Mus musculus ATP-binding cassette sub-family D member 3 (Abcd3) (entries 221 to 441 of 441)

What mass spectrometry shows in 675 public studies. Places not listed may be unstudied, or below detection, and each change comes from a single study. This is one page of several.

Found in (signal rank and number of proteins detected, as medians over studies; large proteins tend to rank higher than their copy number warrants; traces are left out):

  preosteoclasts  #2500 of 5600 (1 study)
  mast cells  #2800 of 6600 (1 study)
  pancreas  #2900 of 7400 (2 studies, 2800 to 3100)
  activated B cells  #3000 of 7800 (2 studies, 2100 to 3900)
  bone marrow-derived dendritic cells  #2000 of 3200 (1 study)
  embryonic stem cells  #2500 of 5200 (21 studies, middle half 1900 to 3000)
  Hoxb8 progenitor cells  #2400 of 4800 (1 study)
  morula  #2300 of 4300 (2 studies, 1900 to 2600)
  macrophages  #2600 of 5500 (2 studies, 2500 to 2600)
  pelvis  #2700 of 6100 (1 study)
  spermatogonia  #2700 of 5900 (2 studies, 2500 to 2900)
  forearm bone  #2800 of 6400 (1 study)
  prostate  #2000 of 3100 (2 studies, 1900 to 2100)
  hippocampal CA pyramidal cell layer  #2200 of 3800 (1 study)
  aorta  #2400 of 4200 (2 studies, 2300 to 2400)
  splenic red pulp macrophages  #2900 of 6400 (1 study)
  Th2 cells  #3100 of 7200 (2 studies, 2800 to 3400)
  bone marrow  #3200 of 7600 (2 studies, 2400 to 4000)
  synovial fluid cells  #2100 of 3100 (1 study)
  MEF cells  #2700 of 5100 (1 study)
  mesangial cells  #2300 of 3500 (1 study)
  preCFU-E bone marrow progenitors  #2600 of 4400 (1 study)
  Hepa 1-6 cells  #3000 of 6100 (2 studies, 3000 to 3100)
  lineage-negative bone marrow cells  #2500 of 4000 (1 study)
  spleen T cells  #2300 of 3300 (1 study)
  immortalized bone marrow-derived macrophages  #2900 of 5100 (3 studies, 1600 to 3000)
  dentate gyrus granule cell layer  #2500 of 3700 (1 study)
  blood progenitor cells  #3800 of 8300 (1 study)
  blastocyst  #3000 of 5100 (2 studies, 2400 to 3600)
  Hoxb8-derived neutrophils  #2700 of 3900 (1 study)
  cytotoxic T cells  #3500 of 6800 (3 studies, 3400 to 4000)
  round spermatids  #3400 of 6100 (2 studies)
  femur  #3500 of 6200 (1 study)
  naive CD8+ T cells  #2900 of 4300 (1 study)
  peritoneal macrophages  #3600 of 6800 (1 study)
  pluripotent stem cells  #3700 of 7000 (1 study)
  bone marrow monocytes  #2900 of 4200 (1 study)
  forebrain excitatory neurons  #3100 of 4700 (1 study)
  pancreatic cancer cells  #3900 of 7100 (1 study)
  head  #3600 of 5800 (1 study)
  CGR8 cells  #3700 of 6000 (1 study)
  AML cells  #3500 of 5600 (1 study)
  activated splenocytes  #3400 of 5000 (1 study)
  γδT17 cells  #3800 of 6100 (1 study)
  CD4+ T cells  #4200 of 7200 (4 studies, 3900 to 5300)

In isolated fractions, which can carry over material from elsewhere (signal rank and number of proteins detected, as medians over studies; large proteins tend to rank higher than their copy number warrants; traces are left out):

  intestine, integral membranes  #23 of 1900 (1 study)
  kidney, integral membranes  #34 of 1700 (1 study)
  lung, integral membranes  #62 of 2200 (1 study)
  liver, mitochondria  #54 of 1600 (9 studies, middle half 46 to 79)
  urinary bladder, integral membranes  #70 of 1800 (1 study)
  liver, nuclear extract  #140 of 6500 (1 study)
  intestinal organoids, mitochondria  #130 of 2700 (1 study)
  primary hepatocytes, insoluble fraction  #140 of 2200 (1 study)
  liver, membranes  #180 of 3500 (1 study)
  B16-F10 cells, protein aggregates  #120 of 1400 (1 study)
  liver, cytoplasm  #280 of 6600 (1 study)
  neocortex, polysomes  #160 of 2000 (1 study)
  spleen, integral membranes  #190 of 2200 (1 study)
  kidney, nuclear extract  #370 of 7200 (1 study)
  heart, integral membranes  #150 of 1100 (1 study)
  kidney, extracted fraction  #230 of 2300 (1 study)
  C2C12 cells, nucleus  #430 of 5800 (1 study)
  kidney tubular epithelial cells, mitochondria  #220 of 1400 (1 study)
  neocortex, 80S ribosomes  #300 of 2200 (1 study)
  J774 macrophages, light membranes  #360 of 3100 (1 study)
  brown adipose tissue, mitochondria  #240 of 1300 (4 studies, 170 to 570)
  kidney, mitochondria  #230 of 1100 (2 studies, 110 to 340)
  forebrain, integral membranes  #300 of 1900 (1 study)
  cortical neurons, membranes  #300 of 1900 (1 study)
  hippocampus, autophagic vesicles  #310 of 1800 (1 study)
  heart, decellularized extracellular matrix  #380 of 2600 (1 study)
  lung, nuclear extract  #640 of 7400 (1 study)
  GT1-7 cells, light organelle pellet  #440 of 3500 (1 study)
  brain, membranes  #480 of 3900 (3 studies, 480 to 990)
  heart, membranes  #540 of 3800 (2 studies, 490 to 590)
  brain, synaptic vesicles  #530 of 3100 (1 study)
  cerebral cortex, synaptoneurosomes  #900 of 8600 (1 study)
  mesothelial cells, membranes  #800 of 6000 (1 study)
  heart left ventricle, soluble fraction  #680 of 3800 (1 study)
  spinal cord, insoluble fraction  #950 of 3800 (1 study)
  GT1-7 cells, mitochondria  #920 of 3400 (1 study)
  striatum, synaptic membranes  #870 of 3000 (1 study)
  frontal cortex, synaptosomes  #880 of 3000 (1 study)
  E0771 LM2 cells, plasma membrane  #980 of 3300 (1 study)
  brain microvessels, microvascular fragments  #1700 of 9100 (1 study)
  hippocampus, synaptosomes  #1500 of 6400 (2 studies, 1200 to 1700)
  cerebral cortex, synaptosomes  #1500 of 6400 (2 studies, 1200 to 1900)
  pluripotent stem cells, chromatin  #1400 of 5600 (1 study)
  inferior colliculus, synaptosome-enriched P2 fraction  #1400 of 4700 (1 study)
  bone marrow, membranes  #2000 of 8500 (1 study)
  striatum, synaptosomes  #2100 of 7800 (1 study)

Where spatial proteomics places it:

  peroxisome  E14TG2a cells

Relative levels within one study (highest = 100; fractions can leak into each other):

  liver mitochondria 100, kidney mitochondria 35, brown adipose tissue mitochondria 2, heart mitochondria 1
  right ventricle 100, left ventricle 71, left atrium 48, right atrium 40
  liver 100, kidney 98, brain 14
  kidney 100, thymus 4, lung 4, spleen 2
  MII oocytes 100, 8-cell embryo 89, late 1-cell embryo 82, late 2-cell embryo 80, down to blastocyst 48
  liver 100, kidney 84, brain 16
  kidney 100, liver 98, small intestine 76, lung 59, down to bone marrow 14
  paw skin 100, dorsal root ganglion 59, dorsal spinal cord 50, sciatic nerve 25
  fractions of neural stem cells: nucleus 100, whole 47, cytosol 17
  fractions of 4T1 cells: blebbisomes 100, 2800 g pellet 90, motile vesicles 41, large extracellular vesicles 38, down to small extracellular vesicles 3

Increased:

  Myc knockout vs control, in splenic follicular B cells from mice, sorted and activated in culture with anti-IgM and IL-4 for 24 h: 1.6× (n=3)
  LPS + IL-4 stimulation vs naive, in primary B cells from mouse lymph nodes, activated in culture: 4.2× (n=3)
  activated vs naive, in primary B cells from mouse lymph nodes: 2.4× (n=3)
  LPS and IL-4 (24 h) vs naive, in CD19+ B cells sorted from lymph nodes of adult C57BL/6 mice: 1.8× (n=3)
  anti-CD40 + IL-4 (40 h) vs naive, in B cells purified from lymph nodes of adult C57BL/6 mice: 2.4× (n=3)
  anti-IgM (40 h) vs naive, in B cells purified from lymph nodes of adult C57BL/6 mice: 2.8× (n=3)
  anti-IgM + anti-CD40 (40 h) vs naive, in B cells purified from lymph nodes of adult C57BL/6 mice: 2.5× (n=3)
  anti-IgM + anti-CD40 + IL-4 (40 h) vs naive, in B cells purified from lymph nodes of adult C57BL/6 mice: 2.1× (n=3)
  anti-IgM + IL-4 (40 h) vs naive, in B cells purified from lymph nodes of adult C57BL/6 mice: 2.5× (n=3)
  voluntary wheel running vs sedentary, male mice at ZT16, in biceps femoris muscle of young mice: 1.5× (n=3)
  Compound 27 Elovl1 inhibitor (7 days) vs vehicle, in membrane fraction of bone marrow cells from INR leukemic mice co-cultured with bone marrow endothelial cells: 1.6× (n=3)
  leukemia with heterozygous mutant IL7R vs control pro/pre-B cells, in sorted CD45-intermediate B220-intermediate IgM-negative pro- and pre-B cell precursors from bone marrow of mice: 1.5× (n=3)
  cold (6 °C) for 24 h vs thermoneutrality (30 °C), in crude mitochondrial fraction from brown adipose tissue of adult mice: 2.8× (n=3)
  cold (6 °C) for 3 days vs thermoneutrality (30 °C), in crude mitochondrial fraction from brown adipose tissue of adult mice: 4.5× (n=3)
  cold (6 °C) for 7 days vs thermoneutrality (30 °C), in crude mitochondrial fraction from brown adipose tissue of adult mice: 6.6× (n=3)
  Emc3 knockout vs floxed control, in brown adipose tissue of mice: 3.1× (n=3)
  CD3/CD28 activation for 24 h vs non-stimulated, empty vector, in primary CD4+ T cells from mice transduced with an empty vector: 1.9× (n=4)
  CD3/CD28 activation for 48 h vs non-stimulated, empty vector, in primary CD4+ T cells from mice transduced with an empty vector: 2.7× (n=4)
  Dot1l knockout vs wild type, in mouse CD8 T cells activated and expanded in culture for 8 days: 1.5× (n=4)
  CD3/CD28 stimulation for 48 h vs not stimulated, Foxk1 knockout, in CD8+ T cells from wild-type mice: 2.2× (n=4)
  DSS-induced colitis vs healthy control, in colon of adult C57BL/6 mice: 1.5× (n=2)
  lysolecithin lesion at 7 dpi vs no injection, in corpus callosum of mice: 1.6× (n=4)
  Beng50 vs untreated, wild-type cells, in cultured mouse cells with wild-type ZNG1: 2× (n=4)
  2i + LIF medium vs serum + LIF medium, in 46C mouse embryonic stem cells: 1.7× (n=2)
  Elp3 knockout vs control, both with 50 nM rapamycin, in mouse EPP2 pancreatic cancer cells with doxycycline-induced Cas9: 1.5× (n=5)
  COX10 knockout vs wild type, in gastrocnemius muscle of adult male mice: 3.9× (n=3)
  differentiated enterocyte-like state (Wnt inhibition with IWP-2) vs crypt-like state (Wnt stimulation with CHIR99021), in mini-gut organoids grown from mouse Lgr5+ intestinal stem cells in Matrigel: 2.3× (n=3)
  differentiated (Wnt inhibition, IWP-2) vs crypt-like (Wnt stimulation, CHIR99021), in mini-gut organoids grown in Matrigel from mouse Lgr5+ intestinal stem cells: 2.3× (n=3)
  4 weeks vs 1 week of age, in kidney of C57BL/6J mice: 3.7× (n=10)
  high-fat diet and L-NAME vs standard chow diet, in left ventricle of adult mice: 1.7× (n=5)
  4 weeks vs 1 week of age, in liver of C57BL/6J mice: 2× (n=10)
  lanifibranor (30 mg/kg, 21 days) vs vehicle, in liver of female Lal-/- (lysosomal acid lipase-deficient) mice: 4.8× (n=4)
  postnatal day 5 vs day 2, in oocytes isolated from mouse ovaries: 6.5× (n=6)
  24 h 2D culture of primary hepatocytes vs whole liver, in primary hepatocytes isolated from liver of adult male C57BL/6NTac mice and 2D-cultured vs liver of adult male C57BL/6NTac mice: 3.2× (n=8)
  voluntary wheel running vs sedentary, female mice at ZT16, in quadriceps muscle of young mice: 1.5× (n=3)
  p300/CBP double knockout (day 5) vs wild type, in tibialis anterior skeletal muscle of adult mice: 1.4× (n=3)
  dietary restriction vs ad libitum feeding, in small intestinal crypts of young mice: 1.6× (n=4)
  glutamatergic neuron-specific Fbxo7 knockout vs wild type, in synaptic membrane fraction from striatum of mice: 1.8× (n=3)
  cold (5 °C) vs thermoneutral (30 °C), 3 weeks, in subcutaneous white adipose tissue of male C57BL/6J mice: 3.5× (n=5)
  hypoxia vs normoxia, wild type, in murine T cells: 1.7× (n=4)
  NHWD870 (4 mg/kg, 3 weeks) vs untreated, in testis of six-week-old male C57 mice: 1.3× (n=3)
  5% protein vs 20% protein diet, both high-carbohydrate, wild type, in white adipose tissue of mice: 2× (n=4)

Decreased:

  Lactobacillus reuteri lysate vs untreated, day 8 of differentiation, in 3T3-L1 adipocytes differentiated in culture: 1.7× (n=4)
  TLR9 ligand added vs none, in wild-type B cells stimulated with anti-IgM and anti-CD40, in splenic CD23+ B cells from mice, purified and stimulated in vitro: 1.7× (n=4)
  TLR9 ligand added vs none, in Rock1 knockout B cells stimulated with anti-IgM and anti-CD40, in splenic CD23+ B cells from mice, purified and stimulated in vitro: 1.9× (n=4)
  blastocyst vs full-grown oocyte, in blastocysts from C57BL/6J female x PWK/PhJ male mice, cultured in vitro from 8-cell embryos vs full-grown oocytes of C57BL/6J female mice: 6.2× (n=2)
  4 weeks vs 1 week of age, in brain of C57BL/6J mice: 1.8× (n=9)
  Pex2 knockout vs control, in brainstem of 10-day-old mice: 2.2× (n=5)
  Usp30 knockout vs wild type, IL-2 maintained, in in vitro activated cytotoxic T lymphocytes from mouse, maintained in IL-2: 2.1× (n=4)
  Usp30 knockout vs wild type, both restimulated with anti-CD3 for 4.5 h, in in vitro activated cytotoxic T lymphocytes from mouse, maintained in IL-2: 1.9× (n=4)
  Usp30 knockout vs wild type, both restimulated with anti-CD3 for 4.5 h plus cycloheximide, in in vitro activated cytotoxic T lymphocytes from mouse, maintained in IL-2: 2.8× (n=4)
  day 3 vs day 0 of reprogramming, CYLD-deficient, in mouse embryonic fibroblasts and early iPSC colonies during reprogramming with Yamanaka factors: 1.6× (n=3)
  48 h of epiblast-like cell induction vs untreated, in mouse embryonic stem cells (E14TG2a) differentiated towards epiblast-like cells: 1.7× (n=4)
  72 h of epiblast-like cell induction vs untreated, in mouse embryonic stem cells (E14TG2a) differentiated towards epiblast-like cells: 2× (n=4)
  serum/LIF steady state vs 2iL ground state, in mouse E14Tg2a embryonic stem cells: 1.8× (n=3)
  epiblast-like stem cells (72 h) vs 2iL ground state, in mouse E14Tg2a embryonic stem cells: 2.4× (n=3)
  2iL to serum/LIF for 1 day vs 2iL, in mouse E14Tg2a embryonic stem cells: 1.9× (n=3)
  2iL to serum/LIF for 3 days vs 2iL, in mouse E14Tg2a embryonic stem cells: 2.2× (n=3)
  2iL to serum/LIF for 7 days vs 2iL, in mouse E14Tg2a embryonic stem cells: 1.8× (n=3)
  XO vs XX wild type, in female 1.8 XX mouse embryonic stem cells: 1.7× (n=6)
  epiblast-like cells (48 h differentiation) vs naive embryonic stem cells, both wild type, in epiblast-like cells differentiated for 48 h from mouse J1 embryonic stem cells vs naive mouse J1 embryonic stem cells cultured in 2i/LIF: 1.9× (n=3)
  72 h vs 0 h, in mouse embryonic stem cell-derived gastruloids: 1.7× (n=3)
  96 h vs 0 h, in mouse embryonic stem cell-derived gastruloids: 1.8× (n=3)
  120 h vs 0 h, in mouse embryonic stem cell-derived gastruloids: 1.6× (n=3)
  Rbm20 P635L knock-in vs wild type, in NP-40 soluble fraction of left ventricles of 14-17 week old mice: 1.4× (n=6)
  extracellular Kdo2-lipid A (1 ng/mL, 24 h) vs untreated, in immortalized bone-marrow-derived macrophages from mice: 2.2× (n=3)
  transfected Kdo2-lipid A (1 ng/mL, 24 h) vs untreated, in immortalized bone-marrow-derived macrophages from mice: 2.2× (n=3)
  Pam3CSK4 priming then transfected lipid IVa vs untreated, in immortalized bone-marrow-derived macrophages from mice: 3.3× (n=3)
  unilateral ureteral obstruction vs sham operation, in kidney of adult mice: 4.9× (n=5)
  Apc/Smad4 intestinal cancer cachexia vs wild-type littermates, females, in liver of C57BL/6N-background mice: 1.7× (n=2)
  Apc/Smad4 intestinal cancer cachexia vs wild-type littermates, males, in liver of C57BL/6N-background mice: 1.8× (n=2)
  SEKI melanoma xenograft cachexia vs tumour-free controls, females, in liver of BALB/c nude mice: 1.8× (n=2)
  SEKI melanoma xenograft cachexia vs tumour-free controls, males, in liver of BALB/c nude mice: 1.5× (n=2)
  hepatocyte Tsc1 knockout vs wild type, in livers of adult female mice after 24 h fasting: 1.3× (n=4)
  hepatocyte Tsc1 knockout with RagA GTP vs wild type, in livers of adult female mice after 24 h fasting: 2.1× (n=4)
  liver-specific Lonp1 knockout vs wild type, in liver of mice: 1.7× (n=3)
  C26 tumour-bearing cachexia vs PBS control, both vehicle-treated, in liver of adult male CD2F1 mice: 2.2× (n=4)
  IgE and IL-4 vs untreated, in cultured primary mouse mast cells: 1.6× (n=4)
  Pkp2 conditional knockout vs control, in right ventricle of mice: 1.5× (n=5)
  14-week-old vs 4-week-old females, in sciatic nerve of C57BL/6J mice: 1.8× (n=3)
  proximal tubule megalin deletion vs Cre-negative control, before cardiac arrest and CPR, in 24 h urine collections from adult LRP2(fl/fl);apoE-Cre mice: 4.8× (n=2)

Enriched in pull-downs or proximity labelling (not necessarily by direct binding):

  astrocyte TurboID endfoot pull-down vs tdTomato control pull-down, both PBS-injected, in streptavidin pull-downs of biotinylated proteins from isolated cortical blood vessels of adult mice with astrocyte-specific AAV expression: quantified only in TurboID PBS (n=3)
  astrocyte TurboID endfoot pull-down vs tdTomato control pull-down, both LPS-injected, in streptavidin pull-downs of biotinylated proteins from isolated cortical blood vessels of adult mice with astrocyte-specific AAV expression: quantified only in TurboID LPS (n=3)
  Nex-TurboID vs wild type without TurboID, in streptavidin pull-downs of biotinylated proteins from brain of adult mice: 2.6× (n=3)
  Twinkle-K320E-APEX2 vs empty vector, in APEX2 proximity-labelling streptavidin pull-downs from mouse C2C12 myoblasts: quantified only in K320E-APEX2 (n=3)
  Myc-BirA*-TRIM9 deltaRING pull-down vs Myc-BirA* alone, in streptavidin pull-downs of biotinylated proteins from cultured mouse embryonic cortical neurons: 2.4× (n=2)
  microcystin-LR beads vs empty beads, double knockout cells, in microcystin-LR bead pull-downs from mouse embryonic fibroblasts: 2.3× (n=3)
  HDAC1-FLAG pull-down vs control pull-down, in anti-FLAG pull-downs from mouse embryonic fibroblasts: 2.8× (n=4)
  photocatalyst CAT-S labeling vs no-catalyst control, in streptavidin pull-downs of mitochondrial proximity-labeled proteins from dissociated kidney cells of healthy C57BL/6 mice: 2.1× (n=3)
  RACK2 pull-down vs beads without RACK2, in pull-downs with avidin beads from mouse liver lysate: 4× (n=2)
  anti-DDX41 pull-down from wild-type vs IgG control pull-down, in anti-DDX41 or IgG immunoprecipitates from mouse retina: 2.2× (n=4)

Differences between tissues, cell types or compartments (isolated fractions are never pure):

  MoVes vs small EVs, in extracellular vesicles from mouse 4T1 breast cancer cells: 12× higher (n=3)
  GFP-positive interneurons vs GFP-negative cells, both from sham mice, in Mus musculus: 1.7× higher (n=6)
  GFP-positive interneurons vs GFP-negative cells, both sham, in Mus musculus: 1.9× higher (n=6)
  RFP-positive vs reporter-negative cells, in FACS-sorted cells from mouse embryonic stem cell-derived gastruloids: 1.6× higher (n=3)
  heart vs brown adipose tissue, in Mus musculus mitochondria: 1.9× lower (n=5)
  heart vs skeletal muscle, in Mus musculus: 1.7× lower (n=4)
  crypt region (Paneth cell-enriched) vs villi, in laser-capture microdissected regions of mouse small intestine: 3.2× lower (n=3)
  villi vs crypts, both pair-fed, in Mus musculus: 2.6× higher (n=7)
  kidney vs liver, in Mus musculus mitochondria: 2.8× lower (n=5)
  kidney vs brain, in Mus musculus: 6.7× higher (n=2)
  kidney vs brain, in Mus musculus: 5.2× higher (n=2)
  kidney vs liver, ZT4, in Mus musculus nuclear extract: 2.4× lower (n=3)
  Lgr5-high cells vs Lgr5-low cells, in Mus musculus: 1.9× lower (n=12)
  liver vs heart, in Mus musculus mitochondria: 100× higher (n=5)
  lobule layer 8 vs lobule layer 1, in hepatocytes sorted by CD73 and E-cadherin from mouse liver: 1.7× lower (n=5)
  liver vs brain, in Mus musculus: 6.9× higher (n=2)
  liver vs brain, in Mus musculus: 6.3× higher (n=2)
  lung vs kidney, in Mus musculus: 28× lower (n=3)
  lung vs liver, in Mus musculus membranes: 7.3× lower (n=3)
  lung vs liver, ZT7, in Mus musculus nuclear extract: 5.8× lower (n=3)
  lung vs liver, ZT10, in Mus musculus nuclear extract: 5.6× lower (n=3)
  mesangial cells vs endothelial cells, in Mus musculus: 2× higher (n=5)
  nucleus vs whole cell input, in mouse neural stem cells: 2× higher (n=4)
  nucleus vs cytosol, in mouse neural stem cells: 5.4× higher (n=4)
  sorted mast cells vs total peritoneal exudate cells, in Mus musculus: 5.2× higher (n=6)
  preCFU-E vs preMegE, both wild type, in Mus musculus: 3× higher (n=3)
  right atrium vs right ventricle, in heart tissue of mice: 2.5× lower (n=3)
  epithelial cell-enriched fraction vs whole jejunum tissue, in Mus musculus: 2.1× higher (n=9)